== Mki67 (Marker of proliferation Ki-67) in Rattus norvegicus [D4A0Y6] ==

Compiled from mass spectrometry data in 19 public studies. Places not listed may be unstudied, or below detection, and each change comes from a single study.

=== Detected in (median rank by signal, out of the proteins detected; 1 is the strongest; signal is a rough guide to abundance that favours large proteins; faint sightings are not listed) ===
R28 cells | rank 33 of 4200 (1 study)
thymus | rank 210 of 3800 (1 study)
heart primordium | rank 380 of 7200 (1 study)
primitive heart tube | rank 520 of 7100 (1 study)
RCS cells | rank 540 of 3400 (1 study)
INS-1 cells | rank 780 of 5000 (1 study)
astrocytes | rank 1000 of 3700 (1 study)
cardiomyocytes | rank 2100 of 5500 (1 study)
atrial cardiomyocytes | rank 2100 of 4400 (1 study)
PC12 cells | rank 2600 of 3900 (1 study)
INS-1E cells | rank 4300 of 10000 (1 study)

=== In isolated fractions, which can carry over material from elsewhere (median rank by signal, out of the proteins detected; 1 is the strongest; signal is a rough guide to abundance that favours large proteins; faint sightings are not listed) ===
L6 myoblasts, membranes | rank 80 of 6200 (1 study)
INS-1E cells, membranes | rank 600 of 9300 (1 study)
INS-1E cells, nucleus | rank 1100 of 9300 (1 study)

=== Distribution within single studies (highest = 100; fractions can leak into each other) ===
fractions of INS-1E cells: membranes 100, nucleus 65, whole 7, cytoplasm 4

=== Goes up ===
colonic epithelial cells isolated from male Wistar Munich rats | bile acid diet (1% w/w, 10 days) vs control diet | 1.4-fold (n=5)
neonatal rat ventricular myocytes in culture | Tbx18 transduction vs GFP transduction | 1.8-fold (n=5)
primary cells from DMBA-induced mammary tumours of female Wistar rats, expanded in culture | 3D spheroid culture vs 2D monolayer culture | 1.6-fold (n=5)

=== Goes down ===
membrane-enriched fraction of rat L6 myoblast cell line differentiated into myotubes | 3 days of differentiation vs undifferentiated myoblasts | 2.3-fold (n=3)
membrane-enriched fraction of rat L6 myoblast cell line differentiated into myotubes | 7-day myotubes vs undifferentiated myoblasts | 1.9-fold (n=3)
rat alveolar macrophage NR8383 cells | iE-DAP (24 h) vs untreated | 3.4-fold (n=4)

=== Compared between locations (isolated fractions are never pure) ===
femoral bone tissue of rats | defect callus with scaffold vs contralateral bone, non-diabetic rats, 21 days | 1.8-fold lower (n=4)
femoral bone tissue of rats | defect callus with scaffold vs contralateral bone, diabetic rats, 21 days | 1.5-fold lower (n=4)
Rattus norvegicus INS-1E cells | cytoplasm vs total lysate | 2-fold lower (n=3)
Rattus norvegicus INS-1E cells | membrane fraction vs total lysate | 12-fold higher (n=3)
Rattus norvegicus INS-1E cells | nucleus vs total lysate | 9.3-fold higher (n=3)

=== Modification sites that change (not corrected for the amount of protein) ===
S1132 phosphorylation (D4A0Y6): rat cardiac cells in an in vitro model of myocardial hypertrophy and fibrosis | myocardial hypertrophy and fibrosis model vs control | 1.5-fold lower (n=3)
S1188 phosphorylation (D4A0Y6): differentiated rat L6 myotubes | DNP vs untreated | 1.9-fold lower (n=4)
S1188 phosphorylation (D4A0Y6): differentiated rat L6 myotubes | hyperosmotic stress vs untreated | 4.7-fold lower (n=3)
S1267 and/or T1268 phosphorylation (D4A0Y6): differentiated rat L6 myotubes | hyperosmotic stress vs untreated | 4.9-fold lower (n=3)
S1369 phosphorylation (D4A0Y6): differentiated rat L6 myotubes | thapsigargin vs untreated | 18-fold higher (n=4)
S161 and/or S164 phosphorylation (D4A0Y6): differentiated rat L6 myotubes | hyperosmotic stress vs untreated | 1.8-fold higher (n=3)
S2483 phosphorylation (D4A0Y6): kidney of Wistar rats | cyclosporine A (3 days) vs saline vehicle | 1.6-fold higher (n=4)
S2917 phosphorylation (D4A0Y6): differentiated rat L6 myotubes | hyperosmotic stress vs untreated | 2.3-fold lower (n=3)
S498 phosphorylation (D4A0Y6): differentiated rat L6 myotubes | DNP vs untreated | 2.2-fold lower (n=4)
S498 phosphorylation (D4A0Y6): differentiated rat L6 myotubes | hyperosmotic stress vs untreated | 3.1-fold lower (n=3)
S503 phosphorylation (D4A0Y6): differentiated rat L6 myotubes | DNP vs untreated | 2.1-fold lower (n=4)
S503 phosphorylation (D4A0Y6): differentiated rat L6 myotubes | hyperosmotic stress vs untreated | 3.1-fold lower (n=3)
T1189 phosphorylation (D4A0Y6): differentiated rat L6 myotubes | hyperosmotic stress vs untreated | 3.7-fold lower (n=3)
T1366 phosphorylation (D4A0Y6): differentiated rat L6 myotubes | DNP vs untreated | 2-fold lower (n=4)
T1366 phosphorylation (D4A0Y6): differentiated rat L6 myotubes | hyperosmotic stress vs untreated | 2.2-fold lower (n=3)
T2331 phosphorylation (D4A0Y6): differentiated rat L6 myotubes | DNP vs untreated | 1.8-fold lower (n=4)
T376 phosphorylation (D4A0Y6): rat cardiac cells in an in vitro model of myocardial hypertrophy and fibrosis | myocardial hypertrophy and fibrosis model vs control | 1.9-fold lower (n=3)